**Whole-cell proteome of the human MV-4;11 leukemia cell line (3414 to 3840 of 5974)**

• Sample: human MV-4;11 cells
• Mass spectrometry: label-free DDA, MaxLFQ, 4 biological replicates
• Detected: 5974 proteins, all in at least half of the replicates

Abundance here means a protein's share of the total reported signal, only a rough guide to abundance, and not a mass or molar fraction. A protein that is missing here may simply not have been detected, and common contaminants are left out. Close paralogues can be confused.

• OSBPL1A [Q9BXW6] [23 ppm]
• VLDLR [P98155] [23 ppm]
• DTD1 [Q8TEA8] [23 ppm]
• TAB1 [Q15750] [23 ppm]
• TTC9C [Q8N5M4] [23 ppm]
• MRPL20 [Q9BYC9] [23 ppm]
• MT-ND5 [P03915] [23 ppm]
• NDUFB8 [O95169] [23 ppm]
• NFKBIB [Q15653] [23 ppm]
• QTRT2 [Q9H974] [23 ppm]
• DNAJC5 [Q9H3Z4] [23 ppm]
• CHMP1B [Q7LBR1] [23 ppm]
• PLD3 [Q8IV08] [23 ppm]
• PRKD2 [Q9BZL6] [23 ppm]
• HIGD2A [Q9BW72] [23 ppm]
• SERF2 [P84101] [23 ppm]
• HOMER3 [Q9NSC5] [23 ppm]
• FCGR1A/FCGR1BP [P12314] [23 ppm]
• PFKFB4 [Q16877] [23 ppm]
• TRIAP1 [O43715] [23 ppm]
• GINS4 [Q9BRT9] [23 ppm]
• KBTBD11 [O94819] [23 ppm]
• MRPS24 [Q96EL2] [23 ppm]
• ALG5 [Q9Y673] [23 ppm]
• TBC1D2B [Q9UPU7] [23 ppm]
• COA3 [Q9Y2R0] [23 ppm]
• CHRAC1 [Q9NRG0] [23 ppm]
• CDC27 [P30260] [23 ppm]
• RDH11 [Q8TC12] [23 ppm]
• LAGE3 [Q14657] [23 ppm]
• NELFE [P18615] [23 ppm]
• SRC [P12931] [23 ppm]
• RBM19 [Q9Y4C8] [23 ppm]
• EMC7 [Q9NPA0] [23 ppm]
• HAUS7 [Q99871] [23 ppm]
• VKORC1L1 [Q8N0U8] [23 ppm]
• ALKBH5 [Q6P6C2] [23 ppm]
• ATP2B1 [P20020] [23 ppm]
• GFI1 [Q99684] [23 ppm]
• EMC2 [Q15006] [23 ppm]
• RIPK1 [Q13546] [23 ppm]
• HSBP1 [O75506] [23 ppm]
• SCML2 [Q9UQR0] [23 ppm]
• EGLN1 [Q9GZT9] [23 ppm]
• DGLUCY [Q7Z3D6] [23 ppm]
• CLTCL1 [P53675] [23 ppm]
• DPM3 [Q9P2X0] [23 ppm]
• SLC4A2 [P04920] [23 ppm]
• CEBPA [P49715] [23 ppm]
• AK6 [Q9Y3D8] [23 ppm]
• KNOP1 [Q1ED39] [22 ppm]
• HECTD3 [Q5T447] [22 ppm]
• NDUFAF7 [Q7L592] [22 ppm]
• RNASEL [Q05823] [22 ppm]
• HARS2 [P49590] [22 ppm]
• KIF22 [Q14807] [22 ppm]
• DOK1 [Q99704] [22 ppm]
• CNOT11 [Q9UKZ1] [22 ppm]
• SHTN1 [A0MZ66] [22 ppm]
• CEP350 [Q5VT06] [22 ppm]
• TBC1D13 [Q9NVG8] [22 ppm]
• ZNF146 [Q15072] [22 ppm]
• KIAA1143 [Q96AT1] [22 ppm]
• ALKBH2 [Q6NS38] [22 ppm]
• MRPS6 [P82932] [22 ppm]
• ACSF2 [Q96CM8] [22 ppm]
• FCHO1 [O14526] [22 ppm]
• MRPS11 [P82912] [22 ppm]
• POGLUT3 [Q7Z4H8] [22 ppm]
• RHOT1 [Q8IXI2] [22 ppm]
• ARHGAP18 [Q8N392] [22 ppm]
• WASH3P/WASH2P/WASHC1 [C4AMC7] [22 ppm]
• ANKRD28 [O15084] [22 ppm]
• SRGN [P10124] [22 ppm]
• NOM1 [Q5C9Z4] [22 ppm]
• UBE2C [O00762] [22 ppm]
• VPS45 [Q9NRW7] [22 ppm]
• LPCAT3 [Q6P1A2] [22 ppm]
• GGA3 [Q9NZ52] [22 ppm]
• FADD [Q13158] [22 ppm]
• CRTAP [O75718] [22 ppm]
• QNG1 [Q5T6V5] [22 ppm]
• PHAX [Q9H814] [22 ppm]
• DOCK6 [Q96HP0] [22 ppm]
• GNA15 [P30679] [22 ppm]
• LRRFIP2 [Q9Y608] [22 ppm]
• HAX1 [O00165] [22 ppm]
• TOLLIP [Q9H0E2] [22 ppm]
• PPP4R1 [Q8TF05] [22 ppm]
• KTI12 [Q96EK9] [22 ppm]
• COG2 [Q14746] [22 ppm]
• DUSP12 [Q9UNI6] [22 ppm]
• FUCA2 [Q9BTY2] [22 ppm]
• GRK6 [P43250] [22 ppm]
• UBE2S [Q16763] [22 ppm]
• GATD1 [Q8NB37] [22 ppm]
• MCM3AP [O60318] [22 ppm]
• RAP2B [P61225] [22 ppm]
• ACYP1 [P07311] [22 ppm]
• NDUFC1 [O43677] [22 ppm]
• RCL1 [Q9Y2P8] [22 ppm]
• COX7A2L [O14548] [22 ppm]
• COX8A [P10176] [22 ppm]
• PPP3CB [P16298] [22 ppm]
• NME3 [Q13232] [22 ppm]
• ARL3 [P36405] [22 ppm]
• SCRN3 [Q0VDG4] [22 ppm]
• TRMT61A [Q96FX7] [22 ppm]
• NCKIPSD [Q9NZQ3] [22 ppm]
• MECR [Q9BV79] [22 ppm]
• INTS2 [Q9H0H0] [22 ppm]
• CCDC97 [Q96F63] [22 ppm]
• ISOC1 [Q96CN7] [22 ppm]
• SPG21 [Q9NZD8] [22 ppm]
• SMAD2 [Q15796] [22 ppm]
• EIF2D [P41214] [22 ppm]
• ANAPC2 [Q9UJX6] [22 ppm]
• FANCD2 [Q9BXW9] [22 ppm]
• USP3 [Q9Y6I4] [22 ppm]
• ACTR8 [Q9H981] [22 ppm]
• SULT1A1/SULT1A2 [P50225] [22 ppm]
• CDC16 [Q13042] [22 ppm]
• PLEKHO2 [Q8TD55] [22 ppm]
• PSMG2 [Q969U7] [22 ppm]
• SAP30BP [Q9UHR5] [21 ppm]
• CKS1B [P61024] [21 ppm]
• RPAP1 [Q9BWH6] [21 ppm]
• PHF20L1 [A8MW92] [21 ppm]
• MTR [Q99707] [21 ppm]
• RRM2B [Q7LG56] [21 ppm]
• HDAC6 [Q9UBN7] [21 ppm]
• STK24 [Q9Y6E0] [21 ppm]
• IFT27 [Q9BW83] [21 ppm]
• ZFAND1 [Q8TCF1] [21 ppm]
• LYPLAL1 [Q5VWZ2] [21 ppm]
• NIBAN1 [Q9BZQ8] [21 ppm]
• STX5 [Q13190] [21 ppm]
• FAM98A [Q8NCA5] [21 ppm]
• TMEM192 [Q8IY95] [21 ppm]
• TRAPPC12 [Q8WVT3] [21 ppm]
• TAP2 [Q03519] [21 ppm]
• CPNE2 [Q96FN4] [21 ppm]
• EMSY [Q7Z589] [21 ppm]
• HACL1 [Q9UJ83] [21 ppm]
• SMARCAD1 [Q9H4L7] [21 ppm]
• RFT1 [Q96AA3] [21 ppm]
• CPSF4 [O95639] [21 ppm]
• PDP1 [Q9P0J1] [21 ppm]
• SCYL2 [Q6P3W7] [21 ppm]
• CHD8 [Q9HCK8] [21 ppm]
• PANK4 [Q9NVE7] [21 ppm]
• C1orf50 [Q9BV19] [21 ppm]
• COG7 [P83436] [21 ppm]
• ARFGAP3 [Q9NP61] [21 ppm]
• RAB8B [Q92930] [21 ppm]
• CUTC [Q9NTM9] [21 ppm]
• FOXP1 [Q9H334] [21 ppm]
• MT-ATP8 [P03928] [21 ppm]
• MRPS14 [O60783] [21 ppm]
• MT-ND4 [P03905] [21 ppm]
• CRK [P46108] [21 ppm]
• MAFG [O15525] [21 ppm]
• CLPTM1L [Q96KA5] [21 ppm]
• AVEN [Q9NQS1] [21 ppm]
• MED14 [O60244] [21 ppm]
• ORC4 [O43929] [21 ppm]
• BLM [P54132] [21 ppm]
• GALM [Q96C23] [21 ppm]
• STX8 [Q9UNK0] [21 ppm]
• POLR3E [Q9NVU0] [21 ppm]
• FHL3 [Q13643] [21 ppm]
• TAPBPL [Q9BX59] [21 ppm]
• PUM2 [Q8TB72] [21 ppm]
• TDRD7 [Q8NHU6] [21 ppm]
• PPP6R2 [O75170] [21 ppm]
• CAPN7 [Q9Y6W3] [21 ppm]
• TIMM21 [Q9BVV7] [21 ppm]
• UBE2Q1 [Q7Z7E8] [21 ppm]
• CEBPB [P17676] [21 ppm]
• RING1 [Q06587] [21 ppm]
• COMMD10 [Q9Y6G5] [21 ppm]
• COQ6 [Q9Y2Z9] [21 ppm]
• UQCC1 [Q9NVA1] [21 ppm]
• BRD8 [Q9H0E9] [21 ppm]
• ERI1 [Q8IV48] [21 ppm]
• RAB44 [Q7Z6P3] [21 ppm]
• DERL1 [Q9BUN8] [21 ppm]
• TOM1 [O60784] [20 ppm]
• CSNK1D [P48730] [20 ppm]
• ABCB7 [O75027] [20 ppm]
• DNAJC21 [Q5F1R6] [20 ppm]
• NUDT2 [P50583] [20 ppm]
• TMEM41B [Q5BJD5] [20 ppm]
• TIMM17B [O60830] [20 ppm]
• ENO2 [P09104] [20 ppm]
• BAG3 [O95817] [20 ppm]
• TRAM1 [Q15629] [20 ppm]
• SZRD1 [Q7Z422] [20 ppm]
• MRPL34 [Q9BQ48] [20 ppm]
• MECP2 [P51608] [20 ppm]
• MSI2 [Q96DH6] [20 ppm]
• SYF2 [O95926] [20 ppm]
• ACOT9 [Q9Y305] [20 ppm]
• COMMD1 [Q8N668] [20 ppm]
• LSM14B [Q9BX40] [20 ppm]
• KIAA0930 [Q6ICG6] [20 ppm]
• USP22 [Q9UPT9] [20 ppm]
• MRM3 [Q9HC36] [20 ppm]
• ZFP36L2 [P47974] [20 ppm]
• ADA2 [Q9NZK5] [20 ppm]
• TMED1 [Q13445] [20 ppm]
• RALBP1 [Q15311] [20 ppm]
• CFAP20 [Q9Y6A4] [20 ppm]
• GTPBP10 [A4D1E9] [20 ppm]
• SMG1 [Q96Q15] [20 ppm]
• PIEZO1 [Q92508] [20 ppm]
• GOSR1 [O95249] [20 ppm]
• GFM2 [Q969S9] [20 ppm]
• TMT1A [Q9H8H3] [20 ppm]
• PPP2R5C [Q13362] [20 ppm]
• GABPB1 [Q06547] [20 ppm]
• TAF4 [O00268] [20 ppm]
• CST3 [P01034] [20 ppm]
• LDAH [Q9H6V9] [20 ppm]
• TOPBP1 [Q92547] [20 ppm]
• POGLUT1 [Q8NBL1] [20 ppm]
• TYK2 [P29597] [20 ppm]
• VTI1B [Q9UEU0] [20 ppm]
• RABL3 [Q5HYI8] [20 ppm]
• EVI2B [P34910] [20 ppm]
• NGLY1 [Q96IV0] [20 ppm]
• HIP1 [O00291] [20 ppm]
• WDR48 [Q8TAF3] [20 ppm]
• STRN3 [Q13033] [20 ppm]
• IFI30 [P13284] [20 ppm]
• CD151 [P48509] [20 ppm]
• CEP57 [Q86XR8] [20 ppm]
• TCF3 [P15923] [20 ppm]
• FMR1 [Q06787] [20 ppm]
• JMJD6 [Q6NYC1] [20 ppm]
• XYLT1 [Q86Y38] [20 ppm]
• VPS51 [Q9UID3] [20 ppm]
• MEIS1 [O00470] [20 ppm]
• PNISR [Q8TF01] [20 ppm]
• MIDEAS [Q6PJG2] [20 ppm]
• SDE2 [Q6IQ49] [20 ppm]
• MLKL [Q8NB16] [20 ppm]
• GOLGA5 [Q8TBA6] [20 ppm]
• SLC29A1 [Q99808] [20 ppm]
• UTP23 [Q9BRU9] [20 ppm]
• THNSL1 [Q8IYQ7] [20 ppm]
• EDEM3 [Q9BZQ6] [20 ppm]
• PAIP2 [Q9BPZ3] [20 ppm]
• HAUS6 [Q7Z4H7] [20 ppm]
• ERCC5 [P28715] [20 ppm]
• DAGLB [Q8NCG7] [19 ppm]
• RIMOC1 [A6NDU8] [19 ppm]
• FAM32A [Q9Y421] [19 ppm]
• INTS14 [Q96SY0] [19 ppm]
• PDLIM5 [Q96HC4] [19 ppm]
• TBC1D23 [Q9NUY8] [19 ppm]
• GMFB [P60983] [19 ppm]
• PDRG1 [Q9NUG6] [19 ppm]
• TTC38 [Q5R3I4] [19 ppm]
• LRWD1 [Q9UFC0] [19 ppm]
• TUT7 [Q5VYS8] [19 ppm]
• LENG9 [Q96B70] [19 ppm]
• NOP53 [Q9NZM5] [19 ppm]
• RCC1L [Q96I51] [19 ppm]
• TBC1D22A [Q8WUA7] [19 ppm]
• TBC1D10B [Q4KMP7] [19 ppm]
• ASCC1 [Q8N9N2] [19 ppm]
• CDK4 [P11802] [19 ppm]
• UBFD1 [O14562] [19 ppm]
• DNTTIP1 [Q9H147] [19 ppm]
• SMYD5 [Q6GMV2] [19 ppm]
• HACD2 [Q6Y1H2] [19 ppm]
• NSUN4 [Q96CB9] [19 ppm]
• DCTN3 [O75935] [19 ppm]
• VAMP3 [Q15836] [19 ppm]
• CELF1 [Q92879] [19 ppm]
• C11orf54 [Q9H0W9] [19 ppm]
• ARL1 [P40616] [19 ppm]
• DDX28 [Q9NUL7] [19 ppm]
• FCHSD2 [O94868] [19 ppm]
• NQO2 [P16083] [19 ppm]
• TMEM70 [Q9BUB7] [19 ppm]
• EHMT2 [Q96KQ7] [19 ppm]
• PREPL [Q4J6C6] [19 ppm]
• AGA [P20933] [19 ppm]
• MRPS17 [Q9Y2R5] [19 ppm]
• MTF2 [Q9Y483] [19 ppm]
• CHLSN [Q9BRJ6] [19 ppm]
• C6orf120 [Q7Z4R8] [19 ppm]
• LIMD1 [Q9UGP4] [19 ppm]
• PIP4K2B [P78356] [19 ppm]
• ACTR10 [Q9NZ32] [19 ppm]
• PEX5 [P50542] [19 ppm]
• GPCPD1 [Q9NPB8] [19 ppm]
• POLR2G [P62487] [19 ppm]
• FIBP [O43427] [19 ppm]
• SLMAP [Q14BN4] [19 ppm]
• FBXO4 [Q9UKT5] [19 ppm]
• MAP3K7 [O43318] [19 ppm]
• NFKB2 [Q00653] [19 ppm]
• HPF1 [Q9NWY4] [19 ppm]
• DCTN6 [O00399] [19 ppm]
• ARMCX3 [Q9UH62] [19 ppm]
• MBD2 [Q9UBB5] [19 ppm]
• FRY [Q5TBA9] [19 ppm]
• COPS7A [Q9UBW8] [19 ppm]
• RPF1 [Q9H9Y2] [19 ppm]
• REXO2 [Q9Y3B8] [19 ppm]
• SCAF1 [Q9H7N4] [19 ppm]
• CXorf38 [Q8TB03] [19 ppm]
• ZMIZ1 [Q9ULJ6] [19 ppm]
• TRAF2 [Q12933] [19 ppm]
• GGPS1 [O95749] [19 ppm]
• TAP1 [Q03518] [19 ppm]
• RAP1A [P62834] [19 ppm]
• ISCU [Q9H1K1] [19 ppm]
• UNK [Q9C0B0] [19 ppm]
• CHP1 [Q99653] [19 ppm]
• MPDU1 [O75352] [19 ppm]
• IMPA2 [O14732] [18 ppm]
• SCARB1 [Q8WTV0] [18 ppm]
• PTTG1IP [P53801] [18 ppm]
• TMED8 [Q6PL24] [18 ppm]
• CCDC137 [Q6PK04] [18 ppm]
• DMAP1 [Q9NPF5] [18 ppm]
• CRLF3 [Q8IUI8] [18 ppm]
• DOCK5 [Q9H7D0] [18 ppm]
• MTMR12 [Q9C0I1] [18 ppm]
• MARS2 [Q96GW9] [18 ppm]
• OPA3 [Q9H6K4] [18 ppm]
• TRAPPC11 [Q7Z392] [18 ppm]
• VWA8 [A3KMH1] [18 ppm]
• NACC1 [Q96RE7] [18 ppm]
• TOR1A [O14656] [18 ppm]
• SHC1 [P29353] [18 ppm]
• TAF6 [P49848] [18 ppm]
• MTCL2 [O94964] [18 ppm]
• SPC25 [Q9HBM1] [18 ppm]
• NCEH1 [Q6PIU2] [18 ppm]
• PCIF1 [Q9H4Z3] [18 ppm]
• RDH14 [Q9HBH5] [18 ppm]
• KDM2A [Q9Y2K7] [18 ppm]
• LDLR [P01130] [18 ppm]
• DOCK7 [Q96N67] [18 ppm]
• SYNRG [Q9UMZ2] [18 ppm]
• SELENOF [O60613] [18 ppm]
• CEP55 [Q53EZ4] [18 ppm]
• TMEM165 [Q9HC07] [18 ppm]
• MROH1 [Q8NDA8] [18 ppm]
• INSR [P06213] [18 ppm]
• SIRT6 [Q8N6T7] [18 ppm]
• SPAST [Q9UBP0] [18 ppm]
• SP3 [Q02447] [18 ppm]
• RAB4B [P61018] [18 ppm]
• BCKDK [O14874] [18 ppm]
• ZNF148 [Q9UQR1] [18 ppm]
• KHNYN [O15037] [18 ppm]
• PHF14 [O94880] [18 ppm]
• FOXRED1 [Q96CU9] [18 ppm]
• NQO1 [P15559] [18 ppm]
• SHPK [Q9UHJ6] [18 ppm]
• RFX1 [P22670] [18 ppm]
• DNAJC17 [Q9NVM6] [18 ppm]
• LNPK [Q9C0E8] [18 ppm]
• NFYC [Q13952] [18 ppm]
• RBPJ [Q06330] [18 ppm]
• SEPTIN8 [Q92599] [18 ppm]
• CBS [P35520] [18 ppm]
• CASP8 [Q14790] [18 ppm]
• MTIF3 [Q9H2K0] [18 ppm]
• BCS1L [Q9Y276] [18 ppm]
• PPP1R21 [Q6ZMI0] [18 ppm]
• APOBEC3G [Q9HC16] [18 ppm]
• MORF4L2 [Q15014] [18 ppm]
• ZNF574 [Q6ZN55] [18 ppm]
• ELL [P55199] [18 ppm]
• GTF3C3 [Q9Y5Q9] [18 ppm]
• KCMF1 [Q9P0J7] [18 ppm]
• RAB33A [Q14088] [18 ppm]
• NIT1 [Q86X76] [18 ppm]
• CRELD2 [Q6UXH1] [18 ppm]
• ATAD3B [Q5T9A4] [18 ppm]
• ANO6 [Q4KMQ2] [18 ppm]
• CFAP298 [P57076] [18 ppm]
• MCAT [Q8IVS2] [18 ppm]
• CEP43 [O95684] [18 ppm]
• MARCHF5 [Q9NX47] [18 ppm]
• METTL16 [Q86W50] [18 ppm]
• NCS1 [P62166] [18 ppm]
• CAMK2G [Q13555] [18 ppm]
• TRPV2 [Q9Y5S1] [18 ppm]
• RAPGEF6 [Q8TEU7] [18 ppm]
• WARS2 [Q9UGM6] [18 ppm]
• MRPL55 [Q7Z7F7] [18 ppm]
• SLBP [Q14493] [18 ppm]
• MLYCD [O95822] [18 ppm]
• MGME1 [Q9BQP7] [18 ppm]
• MPHOSPH6 [Q99547] [18 ppm]
• NCK1 [P16333] [18 ppm]
• MAEA [Q7L5Y9] [18 ppm]
• AAMDC [Q9H7C9] [18 ppm]
• ZWINT [O95229] [17 ppm]
• FASTKD5 [Q7L8L6] [17 ppm]
• EXOC6 [Q8TAG9] [17 ppm]
• CYP20A1 [Q6UW02] [17 ppm]
• IMPACT [Q9P2X3] [17 ppm]
• HMMR [O75330] [17 ppm]
• CHMP5 [Q9NZZ3] [17 ppm]
• JAGN1 [Q8N5M9] [17 ppm]
• PSD4 [Q8NDX1] [17 ppm]
• WDR76 [Q9H967] [17 ppm]
• RB1CC1 [Q8TDY2] [17 ppm]
• GPAA1 [O43292] [17 ppm]
• RPS6KB1 [P23443] [17 ppm]
• RABGEF1 [Q9UJ41] [17 ppm]
• UBR2 [Q8IWV8] [17 ppm]
• NAT1 [P18440] [17 ppm]
• CSNK1G2 [P78368] [17 ppm]
• FAM210A [Q96ND0] [17 ppm]
• AAR2 [Q9Y312] [17 ppm]
• TCF20 [Q9UGU0] [17 ppm]
• METTL14 [Q9HCE5] [17 ppm]